Title: Fhl2 – Four and a half LIM domains protein 2, Mus musculus

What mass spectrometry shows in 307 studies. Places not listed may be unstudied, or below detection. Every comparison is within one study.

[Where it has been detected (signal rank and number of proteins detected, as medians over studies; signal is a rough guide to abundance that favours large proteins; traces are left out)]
mesangial cells; no. 16 of 3500 (1 study)
kidney glomerulus; no. 44 of 8800 (1 study)
glomeruli; no. 100 of 9700 (1 study)
right ventricle; no. 110 of 4800 (4 studies, 51 to 370)
left ventricle; no. 120 of 4700 (6 studies, 95 to 540)
right atrium; no. 140 of 5500 (2 studies, 65 to 210)
left atrium; no. 160 of 5300 (2 studies, 110 to 210)
cortical astrocytes; no. 280 of 6500 (1 study)
heart; no. 220 of 3400 (38 studies, middle half 150 to 280)
heart left ventricle; no. 200 of 2500 (8 studies, middle half 180 to 360)
glomerulus; no. 350 of 4200 (5 studies, 21 to 530)
tenocytes; no. 470 of 6200 (1 study)
podocytes; no. 510 of 5500 (2 studies, 290 to 740)
pericytes; no. 540 of 5000 (1 study)
skin fibroblasts; no. 570 of 5400 (1 study)
fibroblasts; no. 690 of 7900 (1 study)
mIMCD-3 cells; no. 570 of 5100 (2 studies, 470 to 670)
thoracic aorta; no. 730 of 7900 (1 study)
small cell lung cancer cells; no. 630 of 5700 (1 study)
primary neurons; no. 850 of 9200 (1 study)
calvarial osteoblasts; no. 640 of 4800 (1 study)
cardiomyocytes; no. 370 of 1600 (4 studies, 260 to 450)
TtT/GF cells; no. 420 of 2000 (1 study)
heart infarct border zone; no. 520 of 2900 (1 study)
kidney medullary cells; no. 660 of 4200 (1 study)
cardiac outflow tract; no. 860 of 6200 (1 study)
lung fibroblasts; no. 1000 of 7100 (1 study)
embryonic fibroblasts; no. 1000 of 6400 (23 studies, middle half 820 to 1400)
aortic root; no. 630 of 2400 (1 study)
AML12 cells; no. 960 of 4100 (3 studies, 560 to 1500)
peripheral nerve; no. 840 of 2900 (1 study)
pancreatic cancer organoids; no. 1100 of 5100 (1 study)
mammary tumor cells; no. 840 of 2700 (1 study)
iKras PDAC cells; no. 1200 of 5100 (1 study)
pancreatic cancer cells; no. 1500 of 7100 (1 study)
LLC cells; no. 1300 of 5500 (1 study)
lymph node fibroblastic reticular cells; no. 950 of 2800 (1 study)
stomach; no. 1600 of 8000 (2 studies, 1500 to 1700)
intestinal epithelial cells; no. 1600 of 7300 (1 study)
MPC3 cells; no. 960 of 2500 (1 study)
C2C12 cells; no. 1500 of 6100 (2 studies, 1100 to 1900)
C2C12 myotubes; no. 1200 of 3800 (3 studies, 590 to 2000)
ML-1 cells; no. 1700 of 7000 (1 study)
nucleus pulposus; no. 1300 of 4300 (1 study)
renal proximal tubule cells; no. 940 of 2000 (1 study)
kidney; no. 1500 of 4800 (22 studies, middle half 1200 to 1800)
ovary; no. 1800 of 6900 (2 studies, 1700 to 1900)
kidney (Mus musculus with Mouse kidney parvovirus); no. 990 of 2100 (1 study)
kidney cortex; no. 910 of 1700 (1 study)
sciatic nerve; no. 1800 of 6400 (5 studies, 1100 to 4200)
kidney tubules; no. 1800 of 6100 (2 studies, 1400 to 2100)
prefrontal cortex; no. 1700 of 5600 (4 studies, 1400 to 2000)
E0771 cells; no. 1700 of 6000 (1 study)
MEF cells; no. 1600 of 5100 (1 study)
aorta; no. 1700 of 4400 (3 studies, 1100 to 2400)
granulosa cells; no. 1500 of 3200 (1 study)
NIH-3T3 cells; no. 1700 of 4600 (8 studies, middle half 1300 to 2600)
KP-1 cells; no. 1600 of 3600 (1 study)
diaphragm; no. 2100 of 6100 (1 study)
intestinal organoids; no. 1800 of 4600 (3 studies, 1000 to 2800)
cerebrospinal fluid; no. 1400 of 2800 (1 study)
primary myoblasts; no. 2000 of 5000 (2 studies, 1100 to 2800)
CLU177 cells; no. 1800 of 4100 (1 study)
superior mesenteric artery; no. 1400 of 2400 (1 study)
paw skin; no. 2400 of 6900 (2 studies, 2200 to 2500)
cecum; no. 1900 of 4200 (1 study)
intestine; no. 2600 of 7800 (2 studies)
pancreatic ductal adenocarcinoma xenograft (Homo sapiens with Mus musculus); no. 1600 of 2800 (1 study)
Paneth cells (Mus musculus with Salmonella enterica); no. 2000 of 4600 (1 study)
colon epithelial cells; no. 2500 of 6800 (3 studies, 2400 to 2900)
Paneth cells; no. 2100 of 4600 (1 study)
bEnd.3 cells; no. 2300 of 5600 (1 study)
KPK cells; no. 1900 of 3700 (1 study)
Pfa1 embryonic fibroblasts; no. 1700 of 2800 (1 study)
small intestine; no. 2700 of 6900 (1 study)
spleen; no. 3000 of 8200 (4 studies, 2200 to 4400)
colon; no. 2900 of 7500 (5 studies, 2300 to 4300)
cerebral cortex; no. 2800 of 6500 (10 studies, middle half 2400 to 2800)
corpus callosum; no. 2300 of 4500 (1 study)
colon epithelium (Mus musculus with Citrobacter rodentium); no. 2800 of 6300 (1 study)
hippocampus; no. 2600 of 5200 (17 studies, middle half 2200 to 3100)
reprogrammed hepatocytes; no. 2300 of 3800 (1 study)
LM3 cells; no. 2900 of 5800 (1 study)
visceral adipose tissue; no. 3000 of 6300 (2 studies, 2300 to 3800)
Pfa1 cells; no. 2500 of 4100 (1 study)
brain; no. 3000 of 6100 (19 studies, middle half 2200 to 3500)
CD8+ T cells; no. 3400 of 7200 (6 studies, 2200 to 4100)
cytotoxic T cells; no. 3200 of 6300 (2 studies, 3200 to 3300)
lung; no. 3500 of 7400 (4 studies, 2800 to 4400)
testis; no. 3400 of 6600 (6 studies, 2500 to 4500)
lung adenocarcinoma cells; no. 3100 of 5500 (1 study)
colon (Mus musculus with Citrobacter rodentium); no. 2900 of 4700 (1 study)
subcutaneous adipose tissue; no. 3300 of 6200 (2 studies, 2600 to 4100)
intestinal crypts; no. 2700 of 4100 (1 study)
dorsal root ganglion; no. 4000 of 8800 (2 studies, 3600 to 4400)
spinal cord neural stem cells; no. 3300 of 5400 (1 study)
small intestine epithelium; no. 3200 of 4900 (1 study)
bone marrow-derived macrophages; no. 4100 of 7800 (1 study)
pancreatic islets; no. 3900 of 7000 (2 studies, 3000 to 4700)
striatum; no. 4100 of 7700 (2 studies, 4000 to 4200)
soleus muscle; no. 3200 of 4700 (2 studies, 2900 to 3500)
brain endothelial cells; no. 3600 of 5500 (1 study)
muscle stem cells; no. 4000 of 6900 (1 study)
epididymal white adipose tissue; no. 3900 of 6200 (3 studies, 2500 to 4500)
posterior presomitic mesoderm; no. 4300 of 7400 (1 study)
hippocampal neurons; no. 4500 of 8000 (1 study)
ileum; no. 4100 of 6100 (1 study)
proximal colon; no. 4000 of 5900 (1 study)
mammary xenograft tumor (Homo sapiens with Mus musculus); no. 4700 of 8300 (1 study)
distal colon; no. 4200 of 6000 (1 study)
cultured microglia; no. 4700 of 7000 (1 study)
T cells; no. 5000 of 7400 (1 study)
thalamus; no. 5500 of 8800 (1 study)
cortical neurons; no. 5600 of 8600 (1 study)
gonadal white adipocytes; no. 5300 of 7600 (1 study)
brown adipose tissue; no. 5400 of 7900 (1 study)
anterior presomitic mesoderm; no. 5400 of 7800 (1 study)

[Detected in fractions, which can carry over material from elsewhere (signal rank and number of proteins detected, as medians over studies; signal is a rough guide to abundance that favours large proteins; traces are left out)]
heart left ventricle, soluble fraction; no. 38 of 3800 (1 study)
heart, membranes; no. 170 of 4900 (1 study)
heart, decellularized extracellular matrix; no. 260 of 2600 (1 study)
kidney, nuclear extract; no. 670 of 7200 (1 study)
heart, mitochondria; no. 350 of 1900 (2 studies, 260 to 430)
primary myoblasts, cytoplasm; no. 540 of 3800 (1 study)
iKras PDAC cells, RNA-bound proteins (OOPS interface); no. 500 of 2600 (1 study)
embryonic fibroblasts, membranes; no. 600 of 3700 (1 study)
iKras PDAC cells, OOPS organic phase; no. 680 of 2600 (1 study)
C2C12 cells, cytoplasm; no. 1800 of 6900 (1 study)
cerebral cortex, cytosol; no. 2400 of 8200 (1 study)

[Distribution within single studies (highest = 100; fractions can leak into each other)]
right ventricle 100, left ventricle 89, right atrium 32, left atrium 29
mesangial cells 100, podocytes 3, glomerular endothelial cells 1
heart 100, kidney 23, spleen 23, skeletal muscle 22, down to lung 16
kidney 100, brain 35, liver 16
heart 100, spleen 4
sciatic nerve 100, paw skin 47, dorsal root ganglion 19
frontal cortex 100, hippocampus 88, olfactory bulb 57, septum 29, down to cerebellum 11
fractions of 4T1 cells: small extracellular vesicles 100, large extracellular vesicles 88, blebbisomes 87, 2800 g pellet 33, down to motile vesicles 31

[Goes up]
trametinib plus nintedanib (7 days) vs untreated — secreted proteins in concentrated culture supernatant of mouse 9091 pancreatic cancer cells — 1.6× (n=3)
adenine-induced chronic kidney disease vs control diet, both vehicle-treated — tibial bone marrow of adult male C57BL/6JCrl mice — 1.6× (n=5)
4 weeks vs 1 week of age — brain of C57BL/6J mice — 2.2× (n=9)
Zbed6 knockout vs wild type — C2C12 mouse myoblast cells — 2×
CD3/CD28 activation for 24 h vs non-stimulated, empty vector — primary CD4+ T cells from mice transduced with an empty vector — 2.6× (n=4)
CD3/CD28 activation for 48 h vs non-stimulated, empty vector — primary CD4+ T cells from mice transduced with an empty vector — 2.8× (n=4)
Dot1l knockout vs wild type — mouse CD8 T cells activated and expanded in culture for 8 days — 1.8× (n=4)
wild-type C. rodentium-attached cells (6 dpi) vs uninfected — EpCAM+ colonic epithelial cells sorted from distal colon of C57BL/6 mice — 1.5× (n=3)
Ctu1 knockout vs control, both DMSO — mouse EPP2 pancreatic cancer cells with doxycycline-induced Cas9 — 1.6× (n=5)
Elp3 knockout vs control, both DMSO — mouse EPP2 pancreatic cancer cells with doxycycline-induced Cas9 — 1.6× (n=5)
Ctu1 knockout vs control, both with 50 nM rapamycin — mouse EPP2 pancreatic cancer cells with doxycycline-induced Cas9 — 1.8× (n=5)
Elp3 knockout vs control, both with 50 nM rapamycin — mouse EPP2 pancreatic cancer cells with doxycycline-induced Cas9 — 1.6× (n=5)
TGFB1 vs untreated, in wild-type hepatocytes — conditioned medium (secretome) of cultured wild-type mouse hepatocytes — 2.8× (n=4)
high-fat diet-induced obesity vs chow-fed control — inguinal white adipose tissue of adult male C57BL/6J mice — 2.1× (n=5)
unilateral ureteral obstruction vs sham operation — kidney of adult mice — 17× (n=5)
young plasma sEV injection vs PBS injection — kidney of 21-month-old male C57BL/6J mice — 1.4× (n=4)
Slc33a1 knockout with empty vector vs Slc33a1 cDNA add-back — Slc33a1 knockout KPK mouse lung cancer cells — 1.4× (n=3)
CCl4 vs olive oil control — liver of male C57BL/6 mice — 4.1× (n=3)
liver-specific Lonp1 knockout vs wild type — liver of mice — 1.6× (n=3)
hepatocyte-specific Atg7 knockout vs control — cytoplasmic fraction of livers from 3-month-old C57BL/6 mice — 5.9×
hepatocyte Atg7 knockout with p62 S351A vs control — cytoplasmic fraction of livers from 3-month-old C57BL/6 mice — 4.5×
bleomycin (21 days) vs PBS, in wild type — lung of adult C57BL/6J mice — 1.3× (n=3)
32 °C vs 37 °C, both in 350 mOsm/l medium — quiescent primary lung fibroblasts from mice, grown to confluence in culture — 1.7× (n=2)
low arginine vs normal arginine medium, both with DMSO — mouse MBEC4 brain microvascular endothelial cells — 1.9× (n=3)
low arginine vs normal arginine medium, both with GCN2iB — mouse MBEC4 brain microvascular endothelial cells — 1.9× (n=3)
valinomycin vs vehicle — mouse NIH-3T3 fibroblasts — 3.9× (n=3)
cycloheximide vs control — mouse NIH/3T3 fibroblasts — 3.9× (n=4)
14-week-old vs 4-week-old females — sciatic nerve of C57BL/6J mice — 2.5× (n=3)
cold (5 °C) vs thermoneutral (30 °C), 3 weeks — subcutaneous white adipose tissue of male C57BL/6J mice — 2.2× (n=5)
smooth muscle-specific LRP1 knockout vs wild type — superior mesenteric artery of 14-week-old mice — 2.6× (n=4)
human aromatase overexpression (AROM+) vs wild type — testis of 11-month-old male mice — 2.8× (n=3)

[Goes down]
FOXK1 overexpression vs empty vector, non-stimulated — primary CD4+ T cells from mice transduced with a Foxk1 vector vs primary CD4+ T cells from mice transduced with an empty vector — 1.8× (n=4)
Usp30 knockout vs wild type, IL-2 maintained — in vitro activated cytotoxic T lymphocytes from mouse, maintained in IL-2 — 2× (n=4)
Usp30 knockout vs wild type, both restimulated with anti-CD3 for 4.5 h — in vitro activated cytotoxic T lymphocytes from mouse, maintained in IL-2 — 1.8× (n=4)
Usp30 knockout vs wild type, both restimulated with anti-CD3 for 4.5 h plus cycloheximide — in vitro activated cytotoxic T lymphocytes from mouse, maintained in IL-2 — 1.8× (n=4)
cycloheximide vs none, during 4.5 h anti-CD3 restimulation, wild type — in vitro activated cytotoxic T lymphocytes from mouse, maintained in IL-2 — 1.5× (n=4)
CYLD-deficient vs wild-type, day 4 of reprogramming — mouse embryonic fibroblasts and early iPSC colonies during reprogramming with Yamanaka factors — 1.6× (n=3)
day 3 vs day 0 of reprogramming, wild-type — mouse embryonic fibroblasts and early iPSC colonies during reprogramming with Yamanaka factors — 6× (n=3)
day 3 vs day 0 of reprogramming, CYLD-deficient — mouse embryonic fibroblasts and early iPSC colonies during reprogramming with Yamanaka factors — 2.7× (n=3)
heterozygous Chchd10 mutant knock-in vs wild type — heart tissue of mice — 1.9× (n=4)
cardiac-specific Cox10 knockout vs wild type — heart of young mice — 5.8× (n=5)
Ant1 knockout vs wild type — hearts of C57BL/6J mice — 4.5× (n=3)
AAV wild-type Rbm20 vs PBS, in wild-type mice — hearts of mice — 1.3× (n=4)
Rbm20-R636Q homozygous (DCM) vs wild type, both given PBS — hearts of mice — 3.7× (n=4)
Alpk3 W1538X mutant (control AAV9) vs wild type — hearts of adult C57BL/6J mice — 3.8× (n=5)
Rbm20 P635L knock-in vs wild type — NP-40 soluble fraction of left ventricles of 14-17 week old mice — 4.6× (n=6)
Rbm20 R636Q knock-in vs wild type — NP-40 soluble fraction of left ventricles of 14-17 week old mice — 4.7× (n=6)
Rbm20 knockout vs wild type — NP-40 soluble fraction of left ventricles of 14-17 week old mice — 6.5× (n=4)
cardiomyocyte Rhot1/2 knockout vs control, at 4 weeks of age — left ventricular heart tissue of mice with cardiomyocyte-selective Rhot1/2 deletion or controls — 1.7× (n=6)
Lrrc58 siRNA B vs scramble siRNA — primary hepatocytes isolated from mouse liver, cultured — 1.4× (n=5)
Kras G12D induction (doxycycline 24 h) vs uninduced — RNA-crosslinked protein interface fraction (OOPS) of mouse iKras pancreatic ductal adenocarcinoma cells — 1.6× (n=6)
differentiated enterocyte-like state (Wnt inhibition with IWP-2) vs crypt-like state (Wnt stimulation with CHIR99021) — mini-gut organoids grown from mouse Lgr5+ intestinal stem cells in Matrigel — 1.9× (n=3)
differentiated (Wnt inhibition, IWP-2) vs crypt-like (Wnt stimulation, CHIR99021) — mini-gut organoids grown in Matrigel from mouse Lgr5+ intestinal stem cells — 1.9× (n=3)
polypharmacy vs control, old males — left ventricle of old male C57BL/6JArc mice — 1.7× (n=7)
NPLC0393 vs no NPLC0393, both with CCl4 — liver of male C57BL/6 mice — 2.9× (n=3)
4 weeks vs 1 week of age — liver of C57BL/6J mice — 2.6× (n=10)
lanifibranor (30 mg/kg, 21 days) vs vehicle — liver of female Lal-/- (lysosomal acid lipase-deficient) mice — 2.5× (n=4)
Adh5 knockout vs wild type, both bleomycin-treated — lung of adult C57BL/6J mice — 1.3× (n=3)
osmotic stress (sucrose 450 mosm/L, 24 h) vs control medium, both mock transfected — mouse embryonic fibroblast (MEF) cells — 2× (n=5)
osmotic stress (sucrose 450 mosm/L, 24 h) vs control medium, both Bpgm knockdown — mouse embryonic fibroblast (MEF) cells — 2.3× (n=5)
Ndufs4 knockout vs non-targeting control — allograft tumors of mouse melanoma cells grown in C57BL/6 mice — 1.3× (n=4)
24 h 2D culture of primary hepatocytes vs whole liver — primary hepatocytes isolated from liver of adult male C57BL/6NTac mice and 2D-cultured vs liver of adult male C57BL/6NTac mice — quantified only in Liver (n=8)
Pkp2 conditional knockout vs control — right ventricle of mice — 1.3× (n=5)
old (20 months) vs young (3 months) — right ventricle of male C57BL/6J mice — 1.5× (n=5)
old (20 months) vs young (3 months) — ventricular septum of male C57BL/6J mice — 1.6× (n=5)

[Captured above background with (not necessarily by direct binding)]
anti-GR pull-down vs IgG pull-down, in wild-type cells — anti-GR ChIP pull-downs from mouse embryonic fibroblasts — 20× (n=3)
BMAL1 pull-down vs IgG control, with benzonase — benzonase-treated chromatin immunoprecipitates from formaldehyde-crosslinked liver of C57BL/6N mice — quantified only in BMAL1 (n=4)

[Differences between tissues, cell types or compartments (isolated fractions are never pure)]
MoVes vs small EVs — extracellular vesicles from mouse 4T1 breast cancer cells — 2.8× lower (n=3)
MoVes vs large EVs — extracellular vesicles from mouse 4T1 breast cancer cells — 3.1× lower (n=3)
cerebellum vs frontal cortex — Mus musculus — 8.9× lower (n=8)
cTECs vs mTECs — Mus musculus — 1.6× higher (n=3)
heart vs skeletal muscle — Mus musculus — 4.5× higher (n=4)
kidney vs brain — Mus musculus — 2.8× higher (n=2)
kidney vs liver, ZT4 — Mus musculus nuclear extract — 94× higher (n=3)
kidney vs liver, ZT7 — Mus musculus nuclear extract — 69× higher (n=3)
left atrium vs left ventricle — heart tissue of mice — 3× lower (n=3)
liver vs brain — Mus musculus — 2.2× lower (n=2)
mesangial cells vs endothelial cells — Mus musculus — 150× higher (n=5)
right atrium vs right ventricle — heart tissue of mice — 3.1× lower (n=3)

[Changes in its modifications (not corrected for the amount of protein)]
S257 phosphorylation (O70433): wild-type ULK1 vs kinase-dead ULK1 — mouse embryonic fibroblast lysate immobilized on beads, on-bead in vitro kinase assay — 22× higher (n=3)
Y158 phosphotyrosine (O70433): Fgfr2 lacking exon 18 vs full-length Fgfr2 — mouse NMuMG mammary epithelial cells stably expressing the indicated construct — 1.6× lower (n=3)